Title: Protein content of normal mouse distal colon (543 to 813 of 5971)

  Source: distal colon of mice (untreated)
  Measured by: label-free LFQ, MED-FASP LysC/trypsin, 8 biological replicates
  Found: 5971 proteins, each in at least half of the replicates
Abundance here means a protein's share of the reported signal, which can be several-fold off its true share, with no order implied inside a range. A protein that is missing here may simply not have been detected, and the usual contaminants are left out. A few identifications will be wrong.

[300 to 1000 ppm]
Abcb1a (ATP-dependent translocase ABCB1) [P21447]; Akr1c19 (Aldo-keto reductase family 1, member C19) [G3X9Y6]; Anp32a (Acidic leucine-rich nuclear phosphoprotein 32 family member A) [O35381]; Atp5mg (ATP synthase F(0) complex subunit g, mitochondrial) [Q9CPQ8]; Atp6v1a (V-type proton ATPase catalytic subunit A) [P50516]; B3gnt3 (N-acetyllactosaminide beta-1,3-N-acetylglucosaminyltransferase 3) [Q5JCS9]; B4galnt2 (Beta-1,4 N-acetylgalactosaminyltransferase 2) [Q09199]; Cad (Multifunctional protein CAD) [B2RQC6]; Cndp2 (Cytosolic non-specific dipeptidase) [Q9D1A2]; Cotl1 (Coactosin-like protein) [Q9CQI6]; Cox5b (Cytochrome c oxidase subunit 5B, mitochondrial) [P19536]; Cstb (Cystatin-B) [Q62426]; Cttn (Src substrate cortactin) [Q60598]; Ddb1 (DNA damage-binding protein 1) [Q3U1J4]; Dnm1l (Dynamin-1-like protein) [Q8K1M6]; Eef1b (Elongation factor 1-beta) [O70251].
Eif3c (Eukaryotic translation initiation factor 3 subunit C) [Q8R1B4]; Eif3f (Eukaryotic translation initiation factor 3 subunit F) [Q9DCH4]; Eif4h (Eukaryotic translation initiation factor 4H) [Q9WUK2]; Elavl1 (ELAV-like protein 1) [P70372]; Eno3 (Beta-enolase) [P21550]; Erp44 (Endoplasmic reticulum resident protein 44) [Q9D1Q6]; Esd (S-formylglutathione hydrolase) [Q9R0P3]; Fbp2 (Fructose-1,6-bisphosphatase isozyme 2) [P70695]; Gna11 (Guanine nucleotide-binding protein subunit alpha-11) [P21278]; Gnai2 (Guanine nucleotide-binding protein G(i) subunit alpha-2) [P08752]; Golph3l (Golgi phosphoprotein 3-like) [Q8R088]; Got1 (Aspartate aminotransferase, cytoplasmic) [P05201]; H2ax (Histone H2AX) [P27661]; Hid1 (Protein HID1) [Q8R1F6]; Hnrnpc (Heterogeneous nuclear ribonucleoproteins C1/C2) [Q9Z204]; Hnrnpd (Heterogeneous nuclear ribonucleoprotein D0) [Q60668].
Hsd17b10 (3-hydroxyacyl-CoA dehydrogenase type-2) [O08756]; Huwe1 (E3 ubiquitin-protein ligase HUWE1) [Q7TMY8]; Kif5b (Kinesin-1 heavy chain) [Q61768]; Lasp1 (LIM and SH3 domain protein 1) [Q61792]; Letm1 (Mitochondrial proton/calcium exchanger protein) [Q9Z2I0]; Lmo7 (LIM domain only 7) [E9PYF4]; Lpp (Lipoma-preferred partner homolog) [Q8BFW7]; Lrrc59 (Leucine-rich repeat-containing protein 59) [Q922Q8]; Lum (Lumican) [P51885]; Mapk3 (Mitogen-activated protein kinase 3) [Q63844]; Mars1 (Methionine--tRNA ligase, cytoplasmic) [Q68FL6]; Matr3 (Matrin-3) [Q8K310]; Msn (Moesin) [P26041]; Nars1 (Asparagine--tRNA ligase, cytoplasmic) [Q8BP47]; Ndufa13 (NADH dehydrogenase [ubiquinone] 1 alpha subcomplex subunit 13) [Q9ERS2]; Ndufs2 (NADH dehydrogenase [ubiquinone] iron-sulfur protein 2, mitochondrial) [Q91WD5].
Nt5c (5'(3')-deoxyribonucleotidase, cytosolic type) [Q9JM14]; Park7 (Parkinson disease protein 7 homolog) [Q99LX0]; Pck2 (Phosphoenolpyruvate carboxykinase [GTP], mitochondrial) [Q8BH04]; Pklr (Pyruvate kinase PKLR) [P53657]; Plcb3 (1-phosphatidylinositol 4,5-bisphosphate phosphodiesterase beta-3) [P51432]; Pnp (Purine nucleoside phosphorylase) [P23492]; Prelp (Prolargin) [Q9JK53]; Prkcsh (Glucosidase 2 subunit beta) [O08795]; Psmc6 (26S proteasome regulatory subunit 10B) [P62334]; Psmd1 (26S proteasome non-ATPase regulatory subunit 1) [Q3TXS7]; Rab14 (Ras-related protein Rab-14) [Q91V41]; Rab5c (Ras-related protein Rab-5C) [P35278]; Rbmxl1 (RNA binding motif protein, X-linked-like-1) [Q91VM5]; Rnh1 (Ribonuclease inhibitor) [Q91VI7]; Rpl21 (Large ribosomal subunit protein eL21) [O09167]; Rpl24 (Large ribosomal subunit protein eL24) [Q8BP67].
Rpl32 (Large ribosomal subunit protein eL32) [P62911]; Rpl34 (Large ribosomal subunit protein eL34) [Q9D1R9]; Rps12 (Small ribosomal subunit protein eS12) [P63323]; Rps15a (Small ribosomal subunit protein uS8) [P62245]; Rps28 (Small ribosomal subunit protein eS28) [P62858]; Serpinb5 (Serpin B5) [P70124]; Serpinh1 (Serpin H1) [P19324]; Slc12a2 (Solute carrier family 12 member 2) [P55012]; Sod1 (Superoxide dismutase [Cu-Zn]) [P08228]; Srrm2 (Serine/arginine repetitive matrix protein 2) [Q8BTI8]; Srsf3 (Serine/arginine-rich splicing factor 3) [P84104]; Tgm2 (Protein-glutamine gamma-glutamyltransferase 2) [P21981]; Tm9sf3 (Transmembrane 9 superfamily member 3) [Q9ET30]; Tm9sf4 (Transmembrane 9 superfamily member 4) [Q8BH24]; Tpd52 (Tumor protein D52) [Q62393]; Trap1 (Heat shock protein 75 kDa, mitochondrial) [Q9CQN1].
Trim28 (Transcription intermediary factor 1-beta) [Q62318]; Txnrd1 (Thioredoxin reductase 1, cytoplasmic) [Q9JMH6]; Uso1 (General vesicular transport factor p115) [Q9Z1Z0]; Ywhaq (14-3-3 protein theta) [P68254].

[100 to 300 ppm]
Aars1 (Alanine--tRNA ligase, cytoplasmic) [Q8BGQ7]; Abcb6 (ATP-binding cassette sub-family B member 6) [Q9DC29]; Actr1a (Alpha-centractin) [P61164]; Acy1 (Aminoacylase-1) [Q99JW2]; Adk (Adenosine kinase) [P55264]; Aldh1a1 (Aldehyde dehydrogenase 1A1) [P24549]; Anxa7 (Annexin A7) [Q07076]; Ap1g1 (AP-1 complex subunit gamma-1) [P22892]; Ap2b1 (AP-2 complex subunit beta) [Q9DBG3]; Apeh (Acylamino-acid-releasing enzyme) [Q8R146]; Arf5 (ADP-ribosylation factor 5) [P84084].
Arl6ip5 (PRA1 family protein 3) [Q8R5J9]; Atad3a (ATPase family AAA domain-containing protein 3A) [Q925I1]; Atp2b1 (Plasma membrane calcium-transporting ATPase 1) [G5E829]; Atp5me (ATP synthase F(0) complex subunit e, mitochondrial) [Q06185]; Bcap31 (B-cell receptor-associated protein 31) [Q61335]; Bpnt1 (3'(2'),5'-bisphosphate nucleotidase 1) [Q9Z0S1]; C3 (Complement C3) [P01027]; Capzb (F-actin-capping protein subunit beta) [P47757]; Cav1 (Caveolin-1) [P49817]; Cavin3 (Caveolae-associated protein 3) [Q91VJ2]; Cbr3 (Carbonyl reductase [NADPH] 3) [Q8K354].
Cd9 (CD9 antigen) [P40240]; Cdc42 (Cell division control protein 42 homolog) [P60766]; Cenpv (Centromere protein V) [Q9CXS4]; Ces2e (Pyrethroid hydrolase Ces2e) [Q8BK48]; Cgn (Cingulin) [P59242]; Chd4 (Chromodomain-helicase-DNA-binding protein 4) [Q6PDQ2]; Ckap4 (Cytoskeleton-associated protein 4) [Q8BMK4]; Clint1 (Clathrin interactor 1) [Q99KN9]; Cltb (Clathrin light chain B) [Q6IRU5]; Copg2 (Coatomer subunit gamma-2) [Q9QXK3]; Cpne3 (Copine-3) [Q8BT60].
Cpt2 (Carnitine O-palmitoyltransferase 2, mitochondrial) [P52825]; Ctsa (Lysosomal protective protein) [P16675]; Cyfip1 (Cytoplasmic FMR1-interacting protein 1) [Q7TMB8]; Cyp2s1 (Cytochrome P450 2S1) [Q9DBX6]; Dad1 (Dolichyl-diphosphooligosaccharide--protein glycosyltransferase subunit DAD1) [P61804]; Dctn1 (Dynactin subunit 1) [O08788]; Dctn2 (Dynactin subunit 2) [Q99KJ8]; Decr1 (2,4-dienoyl-CoA reductase [(3E)-enoyl-CoA-producing], mitochondrial) [Q9CQ62]; Dhx15 (ATP-dependent RNA helicase DHX15) [O35286]; Dnaja2 (DnaJ homolog subfamily A member 2) [Q9QYJ0]; Dsg2 (Desmoglein-2) [O55111].
Eci1 (Enoyl-CoA delta isomerase 1, mitochondrial) [P42125]; Eftud2 (116 kDa U5 small nuclear ribonucleoprotein component) [O08810]; Eif2s1 (Eukaryotic translation initiation factor 2 subunit 1) [Q6ZWX6]; Eif3b (Eukaryotic translation initiation factor 3 subunit B) [Q8JZQ9]; Eif3e (Eukaryotic translation initiation factor 3 subunit E) [P60229]; Eif3l (Eukaryotic translation initiation factor 3 subunit L) [Q8QZY1]; Eif4a3 (Eukaryotic initiation factor 4A-III) [Q91VC3]; Emilin1 (EMILIN-1) [Q99K41]; Fbn1 (Fibrillin-1) [Q61554]; Fdps (Farnesyl pyrophosphate synthase) [A0A0G2JEB3]; Fn1 (Fibronectin) [A0A087WSN6].
Fus (RNA-binding protein FUS) [P56959]; G3bp1 (Ras GTPase-activating protein-binding protein 1) [P97855]; G3bp2 (Ras GTPase-activating protein-binding protein 2) [P97379]; Gars1 (Glycine--tRNA ligase) [Q9CZD3]; Ggh (Gamma-glutamyl hydrolase) [Q9Z0L8]; Glo1 (Lactoylglutathione lyase) [Q9CPU0]; Gmppa (Mannose-1-phosphate guanylyltransferase regulatory subunit alpha) [Q922H4]; Gmppb (Mannose-1-phosphate guanylyltransferase catalytic subunit beta) [Q8BTZ7]; Gnb2 (Guanine nucleotide-binding protein G(I)/G(S)/G(T) subunit beta-2) [P62880]; Golgb1 (Golgin B1) [E9QAH1]; Gpd1l (Glycerol-3-phosphate dehydrogenase 1-like protein) [Q3ULJ0].
Gpd2 (Glycerol-3-phosphate dehydrogenase, mitochondrial) [Q64521]; Gpx1 (Glutathione peroxidase 1) [P11352]; Gpx2 (Glutathione peroxidase 2) [Q9JHC0]; H1-1 (Histone H1.1) [P43275]; Hdgf (Hepatoma-derived growth factor) [P51859]; Hexa (Beta-hexosaminidase subunit alpha) [P29416]; Hint2 (Adenosine 5'-monophosphoramidase HINT2) [Q9D0S9]; Hmgcs2 (Hydroxymethylglutaryl-CoA synthase, mitochondrial) [P54869]; Hnrnpr (Heterogeneous nuclear ribonucleoprotein Q) [Q8VHM5]; Hp1bp3 (Heterochromatin protein 1-binding protein 3) [Q3TEA8]; Hpx (Hemopexin) [Q91X72].
Hsd17b12 (Very-long-chain 3-oxoacyl-CoA reductase) [O70503]; Hsd17b2 (Estradiol 17-beta-dehydrogenase 2) [P51658]; Iars1 (Isoleucine--tRNA ligase, cytoplasmic) [Q8BU30]; Idh3g (Isocitrate dehydrogenase [NAD] subunit gamma 1, mitochondrial) [P70404]; Isyna1 (Inositol-3-phosphate synthase 1) [Q9JHU9]; Itga6 (Integrin alpha-6) [Q61739]; Kars1 (Lysine--tRNA ligase) [Q99MN1]; Khsrp (Far upstream element-binding protein 2) [Q3U0V1]; Kif13b (Kinesin-like protein) [A0A286YCV9]; Klk1 (Kallikrein-1) [P15947]; Lad1 (Ladinin-1) [P57016].
Lamc1 (Laminin subunit gamma-1) [P02468]; Lap3 (Cytosol aminopeptidase) [Q9CPY7]; Lgals1 (Galectin-1) [P16045]; Lonp1 (Lon protease homolog, mitochondrial) [Q8CGK3]; Lrp1 (Prolow-density lipoprotein receptor-related protein 1) [Q91ZX7]; Maob (Amine oxidase [flavin-containing] B) [Q8BW75]; Map2k1 (Dual specificity mitogen-activated protein kinase kinase 1) [P31938]; Map4 (Microtubule-associated protein 4) [P27546]; Mecr (Enoyl-[acyl-carrier-protein] reductase, mitochondrial) [Q9DCS3]; Misp (Mitotic interactor and substrate of PLK1) [Q9D279]; Mogs (Mannosyl-oligosaccharide glucosidase) [Q80UM7].
Myo18a (Unconventional myosin-XVIIIa) [Q9JMH9]; Ndrg2 (Protein NDRG2) [Q9QYG0]; Ndufa10 (NADH dehydrogenase [ubiquinone] 1 alpha subcomplex subunit 10, mitochondrial) [Q99LC3]; Ndufa6 (NADH dehydrogenase [ubiquinone] 1 alpha subcomplex subunit 6) [Q9CQZ5]; Ndufb4 (NADH dehydrogenase [ubiquinone] 1 beta subcomplex subunit 4) [Q9CQC7]; Ndufs7 (NADH dehydrogenase [ubiquinone] iron-sulfur protein 7, mitochondrial) [Q9DC70]; Nherf1 (Na(+)/H(+) exchange regulatory cofactor NHE-RF1) [P70441]; Nsf (Vesicle-fusing ATPase) [P46460]; Numa1 (Nuclear mitotic apparatus protein 1) [E9Q7G0]; Parva (Alpha-parvin) [Q9EPC1]; Pccb (Propionyl-CoA carboxylase beta chain, mitochondrial) [Q99MN9].
Pdia5 (Protein disulfide-isomerase A5) [Q921X9]; Pebp1 (Phosphatidylethanolamine-binding protein 1) [P70296]; Pgm2 (Phosphopentomutase) [Q7TSV4]; Pgm3 (Phosphoacetylglucosamine mutase) [Q9CYR6]; Pkp2 (Plakophilin-2) [Q9CQ73]; Pkp3 (Plakophilin-3) [Q9QY23]; Pmm2 (Phosphomannomutase 2) [Q9Z2M7]; Por (NADPH--cytochrome P450 reductase) [P37040]; Ppp2cb (Serine/threonine-protein phosphatase 2A catalytic subunit beta isoform) [P62715]; Prep (Prolyl endopeptidase) [Q9QUR6]; Prkar2a (cAMP-dependent protein kinase type II-alpha regulatory subunit) [P12367].
Prpf19 (Pre-mRNA-processing factor 19) [Q99KP6]; Psma2 (Proteasome subunit alpha type-2) [P49722]; Psma4 (Proteasome subunit alpha type-4) [Q9R1P0]; Psma6 (Proteasome subunit alpha type-6) [Q9QUM9]; Psmb1 (Proteasome subunit beta type-1) [O09061]; Psmb4 (Proteasome subunit beta type-4) [P99026]; Psmb5 (Proteasome subunit beta type-5) [O55234]; Psmc2 (26S proteasome regulatory subunit 7) [P46471]; Psmc5 (26S proteasome regulatory subunit 8) [P62196]; Psmd11 (26S proteasome non-ATPase regulatory subunit 11) [Q8BG32]; Psmd13 (26S proteasome non-ATPase regulatory subunit 13) [Q9WVJ2].
Psmd3 (26S proteasome non-ATPase regulatory subunit 3) [P14685]; Psmd5 (26S proteasome non-ATPase regulatory subunit 5) [Q8BJY1]; Purb (Transcriptional regulator protein Pur-beta) [O35295]; Pycard (Apoptosis-associated speck-like protein containing a CARD) [Q9EPB4]; Pzp (Pregnancy zone protein) [Q61838]; Rab2a (Ras-related protein Rab-2A) [P53994]; Rab7a (Ras-related protein Rab-7a) [P51150]; Rac1/Rac3 (Ras-related C3 botulinum toxin substrate 1) [P63001]; Rad23b (UV excision repair protein RAD23 homolog B) [P54728]; Rap1b (Ras-related protein Rap-1b) [Q99JI6]; Rbm14 (RNA-binding protein 14) [Q8C2Q3].
Rbm3 (RNA-binding protein 3) [O89086]; Rer1 (Protein RER1) [Q9CQU3]; Rpl29 (Large ribosomal subunit protein eL29) [P47915]; Rpl35a (Large ribosomal subunit protein eL33) [O55142]; Rplp1 (Large ribosomal subunit protein P1) [P47955]; Rps10 [A0A3B2W864]; Rps19 (Small ribosomal subunit protein eS19) [Q9CZX8]; Rps23 (Small ribosomal subunit protein uS12) [P62267]; Rtcb (RNA-splicing ligase RtcB homolog) [Q99LF4]; Rtn4 (Reticulon-4) [Q99P72]; Samhd1 (Deoxynucleoside triphosphate triphosphohydrolase SAMHD1) [Q60710].
Samm50 (Sorting and assembly machinery component 50 homolog) [Q8BGH2]; Sars1 (Serine--tRNA ligase, cytoplasmic) [P26638]; Sec23b (Protein transport protein Sec23B) [Q9D662]; Serpina1d (Alpha-1-antitrypsin 1-4) [Q00897]; Serpina1e (Alpha-1-antitrypsin 1-5) [Q00898]; Serpina3k (Serine protease inhibitor A3K) [P07759]; Serpinc1 (Antithrombin-III) [P32261]; Set (Protein SET) [Q9EQU5]; Slc16a1 (Monocarboxylate transporter 1) [P53986]; Slc25a12 (Electrogenic aspartate/glutamate antiporter SLC25A12, mitochondrial) [Q8BH59]; Slc25a13 (Electrogenic aspartate/glutamate antiporter SLC25A13, mitochondrial) [Q9QXX4].
Snrnp70 (U1 small nuclear ribonucleoprotein 70 kDa) [Q62376]; Sod2 (Superoxide dismutase [Mn], mitochondrial) [P09671]; Ssb (Lupus La protein homolog) [P32067]; St13 (Hsc70-interacting protein) [Q99L47]; Tardbp (TAR DNA-binding protein 43) [Q921F2]; Tmed10 (Transmembrane emp24 domain-containing protein 10) [Q9D1D4]; Tmed7 (Transmembrane emp24 domain-containing protein 7) [D3YZZ5]; Tns1 (Tensin-1) [E9Q0S6]; Tpr (Nucleoprotein TPR) [Q7M739]; Tradd (Tumor necrosis factor receptor type 1-associated DEATH domain protein) [Q3U0V2]; Ttc38 (Tetratricopeptide repeat protein 38) [A3KMP2].
Twf1 (Twinfilin-1) [Q91YR1]; U2af2 (Splicing factor U2AF 65 kDa subunit) [P26369]; Upf1 (Regulator of nonsense transcripts 1) [Q9EPU0]; Usp5 (Ubiquitin carboxyl-terminal hydrolase 5) [P56399]; Vat1 (Synaptic vesicle membrane protein VAT-1 homolog) [Q62465]; Vdac3 (Non-selective voltage-gated ion channel VDAC3) [Q60931]; Vwa5a (von Willebrand factor A domain-containing protein 5A) [Q99KC8]; Xpo1 (Exportin-1) [Q6P5F9]; Yars1 (Tyrosine--tRNA ligase, cytoplasmic) [Q91WQ3]; Ybx1 (Y-box-binding protein 1) [P62960]; Ybx3 (Y-box-binding protein 3) [Q9JKB3].